GD1 d36:1

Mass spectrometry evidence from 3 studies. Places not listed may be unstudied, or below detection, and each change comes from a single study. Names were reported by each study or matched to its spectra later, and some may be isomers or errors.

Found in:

HEK293 cells (Homo sapiens)  1 study
brain (Mus musculus)  1 study
cortex (Mus musculus)  1 study